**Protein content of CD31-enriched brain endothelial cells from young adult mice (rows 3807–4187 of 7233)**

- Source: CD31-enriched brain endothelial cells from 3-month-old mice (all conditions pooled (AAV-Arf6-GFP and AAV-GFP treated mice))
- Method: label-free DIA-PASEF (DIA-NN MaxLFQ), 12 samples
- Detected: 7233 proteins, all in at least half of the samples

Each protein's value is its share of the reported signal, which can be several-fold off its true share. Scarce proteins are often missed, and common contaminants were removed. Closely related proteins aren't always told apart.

Rank	Symbol	Abundance (ppm)	Seen in
3807	Stat6	27	12/12
3808	Fyttd1	27	8/12
3809	Dclk2	27	12/12
3810	Pfdn4	27	11/12
3811	Vps13d	27	12/12
3812	Bcar1	27	12/12
3813	Spg7	27	12/12
3814	Ppp1r1a	27	12/12
3815	Nudcd1	27	12/12
3816	Pyroxd2	27	12/12
3817	Gatad1	27	9/12
3818	Scg2	27	12/12
3819	Otulin	27	12/12
3820	Nelfa	27	12/12
3821	Adam17	27	12/12
3822	Mrps24	27	10/12
3823	Ece1	27	12/12
3824	Dst	27	12/12
3825	Bbs2	27	12/12
3826	Stxbp6	27	12/12
3827	Plpp1	27	12/12
3828	Commd3	27	12/12
3829	Lgmn	27	12/12
3830	Ppp4r3a	27	12/12
3831	Dync2i2	27	12/12
3832	Xpot	27	12/12
3833	Gng7	27	12/12
3834	Adcy4	27	12/12
3835	Yipf5	27	12/12
3836	Ero1b	27	12/12
3837	SWISS-PROT:P17697	27	12/12
3838	Gtf2f2	27	12/12
3839	Micu3	27	12/12
3840	Arhgap29	27	12/12
3841	Mttp	27	12/12
3842	Vps11	27	12/12
3843	Washc1	27	12/12
3844	Elp2	27	12/12
3845	Itpkb	27	12/12
3846	Gosr1	27	12/12
3847	Fgf1	27	12/12
3848	Ttn	27	11/12
3849	Znf326	27	12/12
3850	Ephb2	27	8/12
3851	Kifap3	27	12/12
3852	Rbm42	27	12/12
3853	Kpna1	27	12/12
3854	Ppp4r1	27	12/12
3855	Plp2	27	12/12
3856	Cant1	27	12/12
3857	Fdx2	27	12/12
3858	Cdkn2aip	27	12/12
3859	Enah	27	12/12
3860	Prkra	27	12/12
3861	Mios	27	12/12
3862	Klc4	27	12/12
3863	Mks1	27	12/12
3864	Acsl4	27	12/12
3865	Cog3	27	12/12
3866	Sik3	27	12/12
3867	Slco1a6/Slco1a4	27	12/12
3868	Odad2	27	12/12
3869	Mov10	27	12/12
3870	Unc93b1	27	12/12
3871	Xrcc5	27	12/12
3872	Slc31a1	27	12/12
3873	Vps52	27	12/12
3874	Fam114a1	27	12/12
3875	Mindy4	27	12/12
3876	Bdh2	27	12/12
3877	Diablo	27	12/12
3878	Arxes1/Arxes2	26	12/12
3879	Abca7	26	12/12
3880	Pin4	26	12/12
3881	Gga1	26	12/12
3882	Msi1	26	12/12
3883	Coa6	26	12/12
3884	Ergic3	26	12/12
3885	Mrpl41	26	12/12
3886	Tvp23b	26	12/12
3887	Exosc8	26	12/12
3888	Nbea	26	12/12
3889	Cars2	26	12/12
3890	Gripap1	26	12/12
3891	Mmaa	26	12/12
3892	Iqsec1	26	12/12
3893	Q9CYI0	26	12/12
3894	Ghdc	26	12/12
3895	Ctc1	26	12/12
3896	Bak1	26	12/12
3897	Slc25a40	26	12/12
3898	Pdzd11	26	12/12
3899	Decr2	26	12/12
3900	Aldh3b1	26	12/12
3901	Casp9	26	11/12
3902	Dnmt1	26	12/12
3903	Cox15	26	12/12
3904	Uvrag	26	12/12
3905	Abca2	26	12/12
3906	Tspan5	26	12/12
3907	Ppm1e	26	12/12
3908	Tkfc	26	12/12
3909	Ampd2	26	12/12
3910	Gpaa1	26	12/12
3911	Sphk2	26	12/12
3912	Cryzl1	26	12/12
3913	Htr2c	26	10/12
3914	Chmp3	26	12/12
3915	CON226	26	12/12
3916	Coq6	26	12/12
3917	Osbpl11	26	12/12
3918	Commd4	26	12/12
3919	Aspscr1	26	12/12
3920	Prkcd	26	12/12
3921	Smarce1	26	12/12
3922	Akt3	26	12/12
3923	Scai	26	12/12
3924	Mrpl16	26	12/12
3925	Higd1a	26	12/12
3926	Kcnk1	26	12/12
3927	Ppp2r5b	26	12/12
3928	Tctn1	26	11/12
3929	Rsph3a/Rsph3b	26	12/12
3930	Eml3	26	12/12
3931	Gipc1	26	12/12
3932	Ttyh1	26	12/12
3933	Srgap3	26	12/12
3934	Abca9	26	12/12
3935	Palld	26	12/12
3936	Gsdma	26	11/12
3937	Ggact	26	12/12
3938	Wdr19	26	12/12
3939	Galnt1	26	12/12
3940	Lactb	26	12/12
3941	Nfic	26	12/12
3942	Polr2c	26	12/12
3943	Stag2	26	12/12
3944	Rbsn	26	12/12
3945	Tbrg4	26	12/12
3946	Vamp1	26	12/12
3947	Abraxas2	26	12/12
3948	Gcat	26	12/12
3949	Serinc1	26	12/12
3950	Ppp1r9a	26	12/12
3951	Noa1	26	11/12
3952	Rnf121	26	11/12
3953	Snrk	26	12/12
3954	Fam114a2	26	12/12
3955	Fyco1	26	12/12
3956	Rab3ip	26	12/12
3957	Mrps22	26	12/12
3958	Tbc1d13	26	12/12
3959	Tmem63b	26	12/12
3960	TREMBL:Q3MHH8	26	12/12
3961	Dolk	26	12/12
3962	Zmynd8	26	12/12
3963	Pak3/Pak2	25	12/12
3964	Pex11b	25	12/12
3965	Lrriq1	25	8/12
3966	Tbc1d15	25	12/12
3967	Avl9	25	12/12
3968	Paox	25	12/12
3969	Lyz2	25	12/12
3970	Dnajc19	25	12/12
3971	Rapgef2	25	12/12
3972	Gadd45gip1	25	12/12
3973	Epb41l5	25	12/12
3974	Uxs1	25	12/12
3975	Amph	25	12/12
3976	Pard3b	25	12/12
3977	Eif2b2	25	12/12
3978	Pbrm1	25	12/12
3979	Ptprc	25	12/12
3980	Rpa2	25	12/12
3981	Lonp2	25	12/12
3982	Arpp19	25	9/12
3983	Sfxn2	25	12/12
3984	Cc2d1a	25	12/12
3985	Stau1	25	12/12
3986	Pla2g7	25	12/12
3987	Efl1	25	12/12
3988	Tdrkh	25	12/12
3989	Rgs12	25	12/12
3990	Pafah2	25	12/12
3991	Ints3	25	12/12
3992	Snap29	25	12/12
3993	Npl	25	12/12
3994	Arhgef18	25	12/12
3995	Fkbp10	25	12/12
3996	Fyn	25	12/12
3997	Ift70b	25	12/12
3998	Gpld1	25	12/12
3999	Sod3	25	12/12
4000	Nudt12	25	12/12
4001	Trim32	25	12/12
4002	Mri1	25	12/12
4003	Mapk8/Mapk9	25	12/12
4004	Hspbp1	25	12/12
4005	Mthfsl	25	12/12
4006	Atxn2	25	12/12
4007	Skic3	25	12/12
4008	Braf	25	12/12
4009	Timmdc1	25	12/12
4010	Q8WUR0	25	12/12
4011	Anpep	25	12/12
4012	Commd8	25	12/12
4013	Poldip3	25	12/12
4014	Ppp1r12c	25	12/12
4015	Bbs1	25	12/12
4016	Slc11a2	25	12/12
4017	Mgat1	25	12/12
4018	Smtn	25	12/12
4019	Dop1b	25	12/12
4020	Bcas3	25	12/12
4021	Ighg2b	25	12/12
4022	Bola3	25	12/12
4023	Ehbp1	25	12/12
4024	Amt	25	12/12
4025	Cdh13	25	12/12
4026	Gab1	25	12/12
4027	Irgq	25	12/12
4028	Diaph2	25	12/12
4029	Tbce	25	12/12
4030	Mapk12	25	12/12
4031	Hhatl	25	12/12
4032	Mug1	25	11/12
4033	Itm2c	25	12/12
4034	Ccdc167	25	12/12
4035	Cc2d2a	25	12/12
4036	Cep170b	25	12/12
4037	Tbc1d22a	25	12/12
4038	Taf9b/Taf9	25	11/12
4039	Bcl2l13	25	12/12
4040	Clic3	25	12/12
4041	Acap2	25	12/12
4042	Dhrs11	25	12/12
4043	Arih1	25	12/12
4044	Pxk	25	12/12
4045	Sun1	25	12/12
4046	Add2	24	11/12
4047	Cdk19	24	12/12
4048	Reep3	24	12/12
4049	Gnb4	24	12/12
4050	Wipi2	24	12/12
4051	SWISS-PROT:P20930	24	12/12
4052	Ifih1	24	12/12
4053	Ppp2r1b	24	12/12
4054	Dguok	24	12/12
4055	Snph	24	12/12
4056	Ubqln2	24	12/12
4057	Afg3l1	24	12/12
4058	Arsg	24	12/12
4059	Fbxo2	24	12/12
4060	Selenok	24	10/12
4061	Extl3	24	12/12
4062	Usp10	24	12/12
4063	Cd2bp2	24	12/12
4064	Phkb	24	12/12
4065	Dnaaf3	24	12/12
4066	Dapk3	24	12/12
4067	Acad11	24	12/12
4068	Rrp1	24	12/12
4069	Kctd8	24	12/12
4070	Mettl9	24	12/12
4071	Cyp2j9	24	12/12
4072	Tomm5	24	12/12
4073	Tex264	24	12/12
4074	Sec14l4	24	12/12
4075	Cyp2s1	24	12/12
4076	Fam120c	24	12/12
4077	Ints2	24	12/12
4078	Kdm1a	24	12/12
4079	Ilkap	24	12/12
4080	Ubr1	24	12/12
4081	Thumpd3	24	12/12
4082	Piezo1	24	12/12
4083	Tacc1	24	12/12
4084	Ifit1	24	12/12
4085	Ints9	24	12/12
4086	Tars2	24	12/12
4087	Rgs10	24	12/12
4088	Slc2a3	24	12/12
4089	Leo1	24	12/12
4090	Man2a2	24	12/12
4091	Rbm22	24	12/12
4092	Spg21	24	12/12
4093	Naa25	24	12/12
4094	Daam2	24	12/12
4095	Nat8f1	24	11/12
4096	Rpa3	24	12/12
4097	Drc7	24	12/12
4098	Kidins220	24	12/12
4099	Zc3h15	24	12/12
4100	Meak7	24	12/12
4101	Dnaaf5	24	12/12
4102	Rasal2	24	12/12
4103	SWISS-PROT:O95678	24	12/12
4104	Haghl	24	12/12
4105	Ears2	24	12/12
4106	Camk4	24	12/12
4107	Vangl1	24	12/12
4108	Ube2v2	24	12/12
4109	Bzw2	24	11/12
4110	Ceacam1	24	12/12
4111	Gatad2b	24	12/12
4112	Rimoc1	24	12/12
4113	Dolpp1	24	12/12
4114	Epm2aip1	24	12/12
4115	Zw10	24	12/12
4116	Cpped1	24	12/12
4117	Phykpl	24	12/12
4118	Rab38	24	10/12
4119	Itm2a	24	12/12
4120	Gatad2a	24	12/12
4121	Tpk1	24	12/12
4122	Dtd2	24	12/12
4123	Tbp	24	12/12
4124	Stx16	24	12/12
4125	Tmbim6	24	12/12
4126	Plpp6	24	12/12
4127	Scd2	24	12/12
4128	Tsr2	24	12/12
4129	Tdrd7	24	12/12
4130	Ift74	24	12/12
4131	Daam1	24	12/12
4132	P2rx7	24	11/12
4133	Osgep	24	12/12
4134	Mrps35	24	12/12
4135	Ube4b	24	12/12
4136	Setd7	24	12/12
4137	Nfasc	24	12/12
4138	Ampd3	24	12/12
4139	Oxa1l	24	12/12
4140	Wrnip1	24	12/12
4141	Lpcat1	24	12/12
4142	Mxra7	23	11/12
4143	Mocs1	23	12/12
4144	Alg6	23	12/12
4145	Thoc6	23	12/12
4146	Dap	23	9/12
4147	Naa35	23	12/12
4148	Abcb6	23	12/12
4149	Hsd17b7	23	12/12
4150	Hspb8	23	12/12
4151	Aifm2	23	12/12
4152	Rbm6	23	12/12
4153	Tcof1	23	12/12
4154	Zfpl1	23	12/12
4155	Pptc7	23	12/12
4156	Rbm15	23	12/12
4157	Grb14	23	12/12
4158	Anapc5	23	12/12
4159	Sumf2	23	12/12
4160	Cpt1b	23	12/12
4161	Arglu1	23	12/12
4162	Ccdc126	23	12/12
4163	Tmem67	23	12/12
4164	Rnf14	23	12/12
4165	B4galt1	23	12/12
4166	Acss2	23	12/12
4167	Ralgapb	23	12/12
4168	Tcaf2	23	12/12
4169	Pcbp3	23	12/12
4170	Pank4	23	12/12
4171	Pla2g15	23	12/12
4172	Cacna2d1	23	12/12
4173	Meaf6	23	9/12
4174	Pdp2	23	12/12
4175	Arfip2	23	12/12
4176	Gap43	23	12/12
4177	Pold1	23	12/12
4178	Nmi	23	12/12
4179	Lage3	23	12/12
4180	Fhl3	23	12/12
4181	Nf1	23	12/12
4182	Ubqln4	23	12/12
4183	Os9	23	12/12
4184	Fxn	23	12/12
4185	Itpr2	23	12/12
4186	Samd9l	23	12/12
4187	Krit1	23	12/12